**Zymomonas mobilis ZM4 proteome six hours into a shift from ammonium to N2 fixation**

Zymomonas mobilis is an ethanol-producing bacterium that can fix atmospheric N2 as its sole nitrogen source using a molybdenum nitrogenase. Here, anaerobic cultures on glucose minimal medium were started with only a small ammonium carryover, so they exhausted it and had to switch to N2 fixation. The comparison is between cells sampled 6 h after the first time point and cells at that first time point, taken during early exponential growth while ammonium was still available.

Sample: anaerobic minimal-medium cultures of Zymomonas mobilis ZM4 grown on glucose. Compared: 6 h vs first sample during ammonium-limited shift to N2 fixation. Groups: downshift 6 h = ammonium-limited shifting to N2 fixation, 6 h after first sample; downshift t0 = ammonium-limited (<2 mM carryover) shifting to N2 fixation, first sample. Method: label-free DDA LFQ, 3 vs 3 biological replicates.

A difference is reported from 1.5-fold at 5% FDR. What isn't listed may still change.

Of 1680 proteins compared, 203 were higher and 179 lower in “downshift 6 h” than in “downshift t0”.

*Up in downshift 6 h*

| id | protein name | fold change |
| --- | --- | --- |
| ZMO1631 | TonB-dependent siderophore receptor | 210-fold |
| ZMO1851 | Flavodoxin | 210-fold |
| ZMO2009 | DUF465 domain-containing protein | 150-fold |
| ZMO1822 | TonB-dependent siderophore receptor | 70-fold |
| ZMO0795 | TonB-dependent receptor plug | 47-fold |
| ZMO1835 | Homocitrate synthase | 15-fold |
| ZMO1833 | Nitrogen-fixing NifU domain protein | 14-fold |
| adhA | Alcohol dehydrogenase 1 | 13-fold |
| ZMO0038 |  | 12-fold |
| ZMO1837 | Putative pyrophosphorylase ModD | 12-fold |
| ZMO1834 | Cysteine desulfurase | 11-fold |
| ZMO2028 | Ferredoxin III | 11-fold |
| ZMO1829 | Nitrogen fixation protein | 10-fold |
| ZMO1828 | Nitrogen fixation protein NifX | 9.2-fold |
| ZMO1825 | Nitrogenase molybdenum-iron protein beta chain | 9-fold |
| ZMO1824 | Nitrogenase protein alpha chain | 8.8-fold |
| ZMO1403 | Peptidase M23 | 8.2-fold |
| ZMO1820 | Nitrogen fixation protein FixT | 8-fold |
| ZMO1373 | Uncharacterized protein | 7.6-fold |
| ZMOp407 |  | 7.5-fold |
| ZMO1827 | Nitrogenase iron-molybdenum cofactor biosynthesis protein NifN | 7.1-fold |
| ZMO1832 | Iron-sulfur cluster assembly accessory protein | 7-fold |
| ZMO0309 | Uncharacterized oxidoreductase YghA | 6.5-fold |
| ZMO1826 | Nitrogenase iron-molybdenum cofactor biosynthesis protein NifE | 6.3-fold |
| ZMO1754 | Aldehyde Dehydrogenase | 6-fold |
| ZMO1821 | SIR2-like domain-containing protein | 6-fold |
| nifH | Nitrogenase iron protein | 5.8-fold |
| ZMO0740 | CsbD family protein | 5.6-fold |
| nifW | Nitrogenase-stabilizing/protective protein NifW | 5.3-fold |
| ZMO0122 | Uncharacterized protein | 5.1-fold |
| ZMO1819 | NifZ family protein | 5-fold |
| ZMO1540 | FeoA family protein | 4.8-fold |
| ZMO0998 |  | 4.8-fold |
| ZMO1541 | Ferrous iron transport protein B | 4.7-fold |
| ZMO0694 | YfdX protein | 4.6-fold |
| ZMO1831 | NifQ family protein | 4.5-fold |
| ZMO1372 | Short-chain dehydrogenase/reductase SDR | 4.5-fold |
| ZMO0208 | GCN5-related N-acetyltransferase | 4.4-fold |
| ZMO0918 | Catalase | 4.3-fold |
| trpR | NAD(P)H dehydrogenase (quinone) | 4.2-fold |
| ZMO0693 | OsmC family protein | 4.1-fold |
| ZMO1817 | FeMo cofactor biosynthesis protein NifB | 4-fold |
| ZMO0902 | TonB-dependent receptor | 3.9-fold |
| ZMO0674 | Cupin domain-containing protein | 3.9-fold |
| ZMO1007 | Uncharacterized protein | 3.7-fold |
| sacA | Sucrose-6-phosphate hydrolase | 3.7-fold |
| ZMO1449 | Mannitol dehydrogenase domain protein | 3.6-fold |
| ZMO1809 |  | 3.6-fold |
| ZMO0915 | P-type Cu(+) transporter | 3.5-fold |
| ZMO0286 | 26 kDa periplasmic immunogenic protein | 3.5-fold |
| ZMO1382 | Aminotransferase class-III | 3.5-fold |
| ZMO0037 | PTS IIA-like nitrogen-regulatory protein PtsN | 3.4-fold |
| ZMO1920 | Sulfur globule protein | 3.3-fold |
| ZMO1628 | PepSY-associated TM helix domain protein | 3.2-fold |
| ZMO1812 |  | 3.2-fold |
| ZMO1811 |  | 3.1-fold |
| ZMO2033 | Transcriptional regulator, XRE family | 3-fold |
| ZMO0318 | Short-chain dehydrogenase/reductase SDR | 3-fold |
| ZMO1808 | Uncharacterized protein | 3-fold |
| ddh | 2-hydroxyacid dehydrogenase homolog | 2.9-fold |
| ZMO0916 | Heavy metal transport/detoxification protein | 2.8-fold |
| ZMO1060 | Superoxide dismutase | 2.7-fold |
| ZMO1286 | Sorbitol dehydrogenase small subunit | 2.7-fold |
| ZMO1813 |  | 2.7-fold |
| ZMO0572 | ABC transporter, conserved site | 2.6-fold |
| ZMO1113 | FAD-dependent pyridine nucleotide-disulfide oxidoreductase | 2.5-fold |
| ZMO1810 |  | 2.5-fold |
| ZMO1818 | 4Fe-4S ferredoxin iron-sulfur binding domain protein | 2.5-fold |
| ZMO1946 | Short-chain dehydrogenase/reductase SDR | 2.4-fold |
| ZMO0331 | Murein endopeptidase K | 2.4-fold |
| ZMOp236 |  | 2.4-fold |
| rpoH | RNA polymerase sigma factor RpoH | 2.3-fold |
| ZMO1576 | Short-chain dehydrogenase/reductase SDR | 2.3-fold |
| ZMO1919 | Thiol-disulfide isomerase | 2.3-fold |
| ZMO1700 | Uncharacterized protein | 2.3-fold |
| ZMO0112 | PepSY domain-containing protein | 2.2-fold |
| ZMO1750 | Proteinase inhibitor I42 chagasin domain-containing protein | 2.2-fold |
| ZMO0571 | Binding-protein-dependent transport systems inner membrane component | 2.2-fold |
| ZMO1705 | Thioredoxin domain protein | 2.1-fold |
| ZMO1284 | Gluconate 2-dehydrogenase (Acceptor) | 2.1-fold |
| ZMO0994 | Late embryogenesis abundant protein | 2.1-fold |
| ZMO1344 | Aldo/keto reductase | 2.1-fold |
| ZMO0976 | Mutant aldo/keto reductase | 2.1-fold |
| ZMO1350 | Molybdopterin binding domain protein | 2.1-fold |
| ZMO0935 | Glutathione S-transferase domain protein | 2.1-fold |
| ZMO1424 |  | 2.1-fold |
| ihfA | Integration host factor subunit alpha | 2-fold |
| ZMO1325 | Nucleotide-binding protein ZMO1325 | 2-fold |
| ZMO1848 | Periplasmic binding protein | 2-fold |
| ZMO1341 | Metalloprotease | 2-fold |
| ZMO1801 | Integration host factor subunit beta | 2-fold |
| ZMOp237 |  | 2-fold |
| ZMO1841 | Positive regulator of sigma E, RseC/MucC | 2-fold |
| ZMO1602 | Acyl-CoA:diacylglycerol acyltransferase | 2-fold |
| ZMO1186 | Lytic transglycosylase catalytic | 2-fold |
| ZMO1406 | Alpha/beta hydrolase fold protein | 2-fold |
| ZMOp409 |  | 2-fold |
| ZMO0941 | NAD-dependent epimerase/dehydratase | 2-fold |
| ZMO0341 | Short-chain dehydrogenase/reductase SDR | 1.9-fold |
| ZMO1133 | Carbonic anhydrase | 1.9-fold |
| ZMO1753 | ferredoxin--NADP(+) reductase | 1.9-fold |
| ZMO1609 | Uncharacterized protein | 1.9-fold |
| ZMOp108 |  | 1.9-fold |
| ZMO0595 | Uncharacterized protein | 1.9-fold |
| ZMO1780 | Antibiotic biosynthesis monooxygenase | 1.9-fold |
| ZMO1773 | Aldo/keto reductase | 1.9-fold |
| ZMO1334 | YceI family protein | 1.9-fold |
| ZMO1034 | Calcium-binding EF-hand-containing protein | 1.9-fold |
| ZMO0215 | 5-formyltetrahydrofolate cyclo-ligase | 1.9-fold |
| ZMO1043 | LemA family protein | 1.9-fold |
| ZMO0961 | Cytochrome c class I | 1.9-fold |
| ZMO1586 | Bacterioferritin | 1.9-fold |
| ZMO1158 | Aspartate racemase | 1.9-fold |
| ZMO1568 | TonB-dependent receptor | 1.8-fold |
| ZMO0435 | 17 kDa surface antigen | 1.8-fold |
| ZMO0849 | Alg9 family protein mannosyltransferase | 1.8-fold |
| ZMO1846 | ABC transporter related protein | 1.8-fold |
| ZMO1352 | Inner membrane protein YbhL | 1.8-fold |
| ZMO1485 | Deoxyguanosinetriphosphate triphosphohydrolase | 1.8-fold |
| ZMO1337 | Putative quercetin 2,3-dioxygenase ZMO1337 | 1.8-fold |
| ZMO0203 | Transcriptional regulator, MerR family | 1.8-fold |
| ZMO1298 | TonB-dependent receptor plug | 1.8-fold |
| ZMO1913 |  | 1.8-fold |
| ZMO0290 | DUF445 domain-containing protein | 1.8-fold |
| ZMO1772 | NAD(P)H quinone oxidoreductase, PIG3 family | 1.8-fold |
| ZMO1455 | Resolvase domain protein | 1.8-fold |
| dapE | Succinyl-diaminopimelate desuccinylase | 1.8-fold |
| ZMO1087 | Lytic murein transglycosylase | 1.8-fold |
| ZMO1998 |  | 1.8-fold |
| mutM | Formamidopyrimidine-DNA glycosylase | 1.8-fold |
| ZMO0179 | fructose-bisphosphate aldolase | 1.8-fold |
| ZMO1767 | UTP--glucose-1-phosphate uridylyltransferase | 1.8-fold |
| ZMO0319 | WGR domain protein | 1.7-fold |
| ZMO1992 | Carboxymethylenebutenolidase | 1.7-fold |
| ZMO0166 |  | 1.7-fold |
| ZMO0036 | DUF1491 family protein | 1.7-fold |
| ZMO1063 | Phage shock protein A, PspA | 1.7-fold |
| ZMO0920 | C-type lysozyme inhibitor domain-containing protein | 1.7-fold |
| ZMO0345 | Endonuclease/exonuclease/phosphatase | 1.7-fold |
| ZMO0312 | Amidohydrolase | 1.7-fold |
| ZMO0257 | Two component transcriptional regulator, winged helix family | 1.7-fold |
| ZMO1776 | Aminopeptidase | 1.7-fold |
| ZMO0787 | Glucose-methanol-choline oxidoreductase | 1.7-fold |
| ZMO1721 | Glyoxalase/bleomycin resistance protein/dioxygenase | 1.7-fold |
| ZMO1655 | Antioxidant, AhpC/TSA family protein | 1.7-fold |
| ZMO0064 | Carbohydrate-selective porin OprB | 1.7-fold |
| ZMO0479 | Peptidoglycan-binding LysM | 1.7-fold |
| ZMO1788 | Uncharacterized protein | 1.7-fold |
| ZMO0256 |  | 1.7-fold |
| ZMO1947 | Endoribonuclease L-PSP | 1.7-fold |
| ZMO0788 | Gluconate 2-dehydrogenase (Acceptor) | 1.7-fold |
| ZMO1582 | Uracil-DNA glycosylase superfamily | 1.7-fold |
| ZMO1440 | Porin domain-containing protein | 1.7-fold |
| ZMO0901 | Phage protein | 1.7-fold |
| ZMOp206 |  | 1.7-fold |
| ZMO0160 | Thioesterase superfamily protein | 1.6-fold |
| ZMO0353 | 4-diphosphocytidyl-2C-methyl-D-erythritol synthase | 1.6-fold |
| ZMOp408 |  | 1.6-fold |
| ZMO1872 | DUF4230 domain-containing protein | 1.6-fold |
| ZMO0059 | Glycerate kinase | 1.6-fold |
| ZMO1447 | GumN family protein | 1.6-fold |
| ZMO1285 | Glucose-methanol-choline oxidoreductase | 1.6-fold |
| ZMO1885 | NADH:flavin oxidoreductase/NADH oxidase | 1.6-fold |
| ZMO1216 | histidine kinase | 1.6-fold |
| yacG | DNA gyrase inhibitor YacG | 1.6-fold |
| uvrA | UvrABC system protein A | 1.6-fold |
| ZMO1008 | FAD linked oxidase domain protein | 1.6-fold |
| ZMO1815 | TonB-dependent siderophore receptor | 1.6-fold |
| ZMO0629 | Flagellin | 1.6-fold |
| ZMOp405 |  | 1.6-fold |
| ZMO0465 |  | 1.6-fold |
| ZMO0293 | Sugar transporter | 1.6-fold |
| ZMO0573 | Glutaredoxin, GrxB family | 1.6-fold |
| ZMO1506 | Uncharacterized protein | 1.6-fold |
| ZMO0070 | Glutaredoxin, GrxB family | 1.6-fold |
| ZMO0767 | Uncharacterized protein | 1.6-fold |
| lexA | LexA repressor | 1.6-fold |
| ZMO0068 | Sel1 domain protein repeat-containing protein | 1.5-fold |
| ZMO0799 | ABC-2 type transporter | 1.5-fold |
| secB | Protein-export protein SecB | 1.5-fold |
| ZMO1690 | Chaperone DnaJ domain protein | 1.5-fold |
| ZMO1009 | SapC family protein | 1.5-fold |
| ZMO0893 | Beta-lactamase | 1.5-fold |
| ZMO1549 | BolA family protein | 1.5-fold |
| glnD | Bifunctional uridylyltransferase/uridylyl-removing enzyme | 1.5-fold |
| ZMO0836 |  | 1.5-fold |
| ZMO0327 | Sulfurtransferase | 1.5-fold |
| ZMO1466 | Alpha/beta hydrolase fold protein | 1.5-fold |
| ZMO0491 | Peptidase M24 | 1.5-fold |
| ZMO1331 | MscS Mechanosensitive ion channel | 1.5-fold |
| ZMOp212 |  | 1.5-fold |
| ZMO1732 | Alkyl hydroperoxide reductase C | 1.5-fold |
| ZMO0265 | Uncharacterized protein | 1.5-fold |
| ZMOp102 |  | 1.5-fold |
| ZMO0269 | Uncharacterized protein | 1.5-fold |
| ZMO1086 | Glucanase | 1.5-fold |
| ZMO0205 | NAD-dependent epimerase/dehydratase | 1.5-fold |
| ZMO1966 | DUF4062 domain-containing protein | 1.5-fold |
| ZMO1033 | Cyclopropane-fatty-acyl-phospholipid synthase | 1.5-fold |
| ZMOp332 |  | 1.5-fold |
| ZMO0675 | Transcriptional regulator, LysR family | 1.5-fold |
| ZMO0882 | Methyl-accepting chemotaxis sensory transducer | 1.5-fold |
| ZMO1377 | OmpL-like beta-barrel porin-2 | 1.5-fold |

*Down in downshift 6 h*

| gene or accession | description | fold change |
| --- | --- | --- |
| ZMO0133 | Sel1 domain protein repeat-containing protein | 8.8-fold |
| ZMO0393 | Uncharacterized protein | 6.5-fold |
| ybeY | Endoribonuclease YbeY | 6.1-fold |
| miaB | tRNA-2-methylthio-N(6)-dimethylallyladenosine synthase | 5.9-fold |
| ZMO1417 | DEAD/DEAH box helicase domain protein | 5.8-fold |
| ZMO1355 | ABC transporter related protein | 5.2-fold |
| cheD | Probable chemoreceptor glutamine deamidase CheD | 5.2-fold |
| ZMO0388 | Uncharacterized protein | 5-fold |
| ZMO0506 | Class I peptide chain release factor | 4.7-fold |
| ZMO1787 | Uncharacterized protein | 4.5-fold |
| ZMO0069 | Major tail tube protein | 4.3-fold |
| ZMO0055 | Probable membrane transporter protein | 4.2-fold |
| ZMO0394 | Uncharacterized protein | 4-fold |
| rimP | Ribosome maturation factor RimP | 3.6-fold |
| ZMO1071 | MiaB-like tRNA modifying enzyme | 3.5-fold |
| dxs2 | 1-deoxy-D-xylulose-5-phosphate synthase 2 | 3.5-fold |
| rpsQ | Small ribosomal subunit protein uS17 | 3.4-fold |
| ZMO0026 | Sel1 domain protein repeat-containing protein | 3.4-fold |
| ZMO1461 | Aminoglycoside phosphotransferase | 3.4-fold |
| ZMO0604 | Flagellin domain protein | 3.4-fold |
| ZMO1462 | Thiamine pyrimidine synthase | 3.3-fold |
| ZMO1842 | FAD:protein FMN transferase | 3.2-fold |
| ZMO1026 | Uncharacterized protein | 3.2-fold |
| ZMOp124 |  | 3.1-fold |
| ZMO1271 | uroporphyrinogen-III C-methyltransferase | 3.1-fold |
| ZMO1495 | Corrinoid adenosyltransferase | 3.1-fold |
| ZMO0641 | Flagellar hook-length control protein-like C-terminal domain-containing protein | 3-fold |
| ZMOp129 |  | 3-fold |
| dnaA | Chromosomal replication initiator protein DnaA | 3-fold |
| ZMO1020 | ornithine decarboxylase | 2.9-fold |
| ZMO0383 | Uncharacterized protein | 2.8-fold |
| ZMO0124 | ATPase-like protein | 2.8-fold |
| ZMO0894 | NERD domain protein | 2.7-fold |
| sacC | Extracellular sucrase | 2.7-fold |
| ZMO1025 | Anaerobic ribonucleoside-triphosphate reductase | 2.7-fold |
| ZMO1287 | Glycosyl transferase group 1 | 2.7-fold |
| ZMO1205 | Uncharacterized protein | 2.6-fold |
| clpS | ATP-dependent Clp protease adapter protein ClpS | 2.6-fold |
| ZMO1797 |  | 2.6-fold |
| ZMO0566 | Major facilitator superfamily MFS_1 | 2.6-fold |
| glmM | Phosphoglucosamine mutase | 2.5-fold |
| ZMO1127 | tRNA-dihydrouridine synthase | 2.5-fold |
| ZMO1838 | TOBE domain protein | 2.5-fold |
| ZMO0868 | Hopene-associated glycosyltransferase HpnB | 2.5-fold |
| obg | GTPase Obg | 2.5-fold |
| ZMO0809 | UPF0235 protein ZMO0809 | 2.5-fold |
| rimO | Ribosomal protein uS12 methylthiotransferase RimO | 2.4-fold |
| ZMO1729 | DUF2794 domain-containing protein | 2.4-fold |
| ZMO0399 | Peptidase S74 domain-containing protein | 2.4-fold |
| ZMO0636 | Flagellar assembly protein FliH | 2.4-fold |
| sacB | Levansucrase | 2.4-fold |
| dxs1 | 1-deoxy-D-xylulose-5-phosphate synthase 1 | 2.4-fold |
| ZMO0109 | Glycosyltransferase RgtA/B/C/D-like domain-containing protein | 2.4-fold |
| ZMO0301 | PepSY-associated TM helix domain protein | 2.4-fold |
| ZMO0373 | HTH cro/C1-type domain-containing protein | 2.4-fold |
| ZMO1231 | Single-stranded-DNA-specific exonuclease RecJ | 2.4-fold |
| ZMO1304 | YbjN domain-containing protein | 2.4-fold |
| ZMO2023 | peptidoglycan lytic exotransglycosylase | 2.3-fold |
| ZMO1242 | Uncharacterized protein ZMO1242 | 2.3-fold |
| ZMOp101 |  | 2.3-fold |
| ZMO0652 | Flagellar secretion chaperone FliS | 2.3-fold |
| ZMO0397 | Uncharacterized protein | 2.3-fold |
| ZMO1622 |  | 2.3-fold |
| ZMO1922 | Capsule polysaccharide biosynthesis protein | 2.3-fold |
| ZMO0266 | Uncharacterized protein | 2.3-fold |
| tilS | tRNA(Ile)-lysidine synthase | 2.2-fold |
| ZMO1522 | TonB-dependent receptor | 2.2-fold |
| ZMOp430 |  | 2.2-fold |
| ZMO2031 |  | 2.2-fold |
| ZMO0221 | Transcriptional regulator, CarD family | 2.2-fold |
| ZMO0137 | Sel1 domain protein repeat-containing protein | 2.2-fold |
| ZMO0874 | Hopanoid biosynthesis associated radical SAM protein HpnH | 2.1-fold |
| ZMO1660 | Rap1a immunity protein domain-containing protein | 2.1-fold |
| rpmA | Large ribosomal subunit protein bL27 | 2.1-fold |
| ZMO1465 | Serine transporter | 2.1-fold |
| ZMO1268 | DNA-binding MarR family transcriptional regulator | 2.1-fold |
| ZMO1860 | VIT family protein | 2.1-fold |
| ZMO0508 | GCN5-related N-acetyltransferase | 2.1-fold |
| pth | Peptidyl-tRNA hydrolase | 2.1-fold |
| thiC | Phosphomethylpyrimidine synthase | 2.1-fold |
| ZMO1179 | Uncharacterized RNA methyltransferase ZMO1179 | 2-fold |
| ZMO0398 | Uncharacterized protein | 2-fold |
| ZMO0966 | Drug resistance transporter, EmrB/QacA subfamily | 2-fold |
| ZMO0387 | Phage major head protein | 2-fold |
| ZMOp211 |  | 2-fold |
| ZMO1507 |  | 2-fold |
| ZMO1530 | KpsF/GutQ family protein | 2-fold |
| ZMO0754 | Sterol-binding domain protein | 2-fold |
| ZMO0083 | Chemotaxis protein CheA | 2-fold |
| ZMO0099 | Major facilitator superfamily MFS_1 | 2-fold |
| ZMO1456 | Lysine exporter protein (LYSE/YGGA) | 2-fold |
| ZMO0430 | Pyrimidine 5'-nucleotidase | 2-fold |
| ZMO0039 |  | 2-fold |
| ZMO0962 | N-acetylglucosamine-6-phosphate deacetylase | 2-fold |
| ZMO0132 | Sel1 domain protein repeat-containing protein | 2-fold |
| ssuB | Aliphatic sulfonates import ATP-binding protein SsuB | 2-fold |
| ZMO0631 | Sigma54 specific transcriptional regulator, Fis family | 1.9-fold |
| ZMO0110 | Glycosyl transferase family 2 | 1.9-fold |
| ZMO1261 | Extracellular solute-binding protein family 3 | 1.9-fold |
| ruvC | Crossover junction endodeoxyribonuclease RuvC | 1.9-fold |
| ZMO1039 | Ribonucleoside-diphosphate reductase | 1.9-fold |
| ZMO0400 | Uncharacterized protein | 1.9-fold |
| ZMO0634 | Flagellar M-ring protein FliF | 1.9-fold |
| ZMO0581 | Major facilitator superfamily MFS_1 | 1.9-fold |
| ZMO0001 | TonB-dependent receptor plug | 1.9-fold |
| ZMO1463 | TonB-dependent receptor | 1.9-fold |
| ZMOp217 |  | 1.9-fold |
| ZMO0219 | Helicase domain protein | 1.9-fold |
| ZMO1545 | Heat shock protein DnaJ domain protein | 1.9-fold |
| ZMO0605 | Flagellar hook-associated protein 1 | 1.9-fold |
| ZMO1426 | DNA repair protein RadC | 1.8-fold |
| ZMO1143 | Chloramphenicol acetyltransferase | 1.8-fold |
| ZMO1895 | PfkB domain protein | 1.8-fold |
| ZMO0638 | Uncharacterized protein | 1.8-fold |
| ZMO0562 | Aminotransferase class I and II | 1.8-fold |
| ZMO0565 | ATP-dependent helicase HrpB | 1.8-fold |
| ZMO1890 | Mitochondrial processing peptidase-like protein | 1.8-fold |
| ZMO0380 | Portal protein | 1.8-fold |
| murD | UDP-N-acetylmuramoylalanine--D-glutamate ligase | 1.8-fold |
| ZMO0999 | Threonylcarbamoyl-AMP synthase | 1.8-fold |
| ZMO1511 | DUF4167 domain-containing protein | 1.8-fold |
| ZMO1198 | 5-aminolevulinate synthase | 1.8-fold |
| bioB | Biotin synthase | 1.8-fold |
| ZMO1849 | Alginate export domain-containing protein | 1.8-fold |
| atpB | ATP synthase subunit a | 1.8-fold |
| proB | Glutamate 5-kinase | 1.8-fold |
| rlmN | Dual-specificity RNA methyltransferase RlmN | 1.8-fold |
| ZMO1260 | TonB-dependent receptor | 1.8-fold |
| ZMO0637 | Flagellum-specific ATP synthase | 1.8-fold |
| ZMO0501 | GtrA family protein | 1.8-fold |
| ZMO1557 |  | 1.7-fold |
| ZMO2014 | Uncharacterized protein | 1.7-fold |
| ZMO0079 | Response regulator receiver protein | 1.7-fold |
| ZMO0561 | TonB-dependent receptor plug | 1.7-fold |
| ZMO0736 | Biotin carboxyl carrier protein of acetyl-CoA carboxylase | 1.7-fold |
| ZMOp308 |  | 1.7-fold |
| dnaJ | Chaperone protein DnaJ | 1.7-fold |
| ZMO1743 | Bis(5'nucleosyl)-tetraphosphatase, ApaH | 1.7-fold |
| ZMO0724 |  | 1.7-fold |
| ZMO0084 | CheX protein | 1.7-fold |
| greA | Transcription elongation factor GreA | 1.7-fold |
| rplB | Large ribosomal subunit protein uL2 | 1.7-fold |
| ZMO0440 | Uncharacterized protein | 1.6-fold |
| ZMO1402 | Iron-sulfur cluster assembly accessory protein | 1.6-fold |
| ZMO0877 | Uncharacterized protein | 1.6-fold |
| ZMO0591 | NifU-like involved in Fe-S cluster formation | 1.6-fold |
| ZMO1117 | Glutamate synthase [NADPH] large chain | 1.6-fold |
| ZMO1384 |  | 1.6-fold |
| ZMO1490 | Outer membrane protein beta-barrel domain-containing protein | 1.6-fold |
| shc | Squalene--hopene cyclase | 1.6-fold |
| ZMO0428 | FeS assembly SUF system protein | 1.6-fold |
| ZMO0389 | Constituent protein | 1.6-fold |
| ZMO0153 | Probable transcriptional regulatory protein ZMO0153 | 1.6-fold |
| ZMO1095 | MazG family protein | 1.6-fold |
| ZMO0619 | Flagella basal body P-ring formation protein FlgA | 1.6-fold |
| ZMO1746 | Methionine synthase | 1.6-fold |
| ZMO1218 |  | 1.6-fold |
| ZMO1536 | ATPase involved in DNA repair | 1.6-fold |
| ZMO0718 |  | 1.6-fold |
| ZMO0002 | Aminotransferase class I and II | 1.6-fold |
| ZMO1317 | Thymidylate kinase | 1.6-fold |
| ZMO1048 | Phosphate transport system permease protein | 1.5-fold |
| ZMO1005 | Methyltransferase | 1.5-fold |
| ZMO1432 | Fusaric acid resistance protein conserved region | 1.5-fold |
| ZMO1057 | GCN5-related N-acetyltransferase | 1.5-fold |
| ZMO0111 | ABC transporter related protein | 1.5-fold |
| ZMO1470 | Transglycosylase domain protein | 1.5-fold |
| ZMO0864 | Cytidine deaminase | 1.5-fold |
| ZMO0429 | Iron-sulfur cluster assembly accessory protein | 1.5-fold |
| ZMO1845 | PhnA protein | 1.5-fold |
| ZMO1798 | 30S ribosomal protein S1 | 1.5-fold |
| ZMO1855 | Glutamine amidotransferase class-I | 1.5-fold |
| ZMO0537 |  | 1.5-fold |
| ZMO0456 | Ferredoxin | 1.5-fold |
| ZMO1434 | LPS-assembly lipoprotein | 1.5-fold |
| ZMO0656 | Phosphoribosyltransferase | 1.5-fold |
| rpsK | Small ribosomal subunit protein uS11 | 1.5-fold |
| ZMO1778 | DUF475 domain-containing protein | 1.5-fold |
| ZMO1504 | Stringent starvation protein B | 1.5-fold |

Proteins encoded by the nif cluster rise together: homocitrate synthase (NifV), which makes the homocitrate ligand of the iron-molybdenum cofactor, the nitrogenase alpha and beta chains, the Fe protein NifH, NifX, NifW and cofactor-assembly proteins. Several TonB-dependent siderophore receptors and a flavodoxin show some of the largest increases, consistent with the high iron and electron demand of nitrogenase. Flagellar and chemotaxis proteins and deoxyxylulose 5-phosphate synthase 2 decrease, but growth was slowing as ammonium ran out, so some changes may reflect reduced growth as well as nitrogen fixation itself.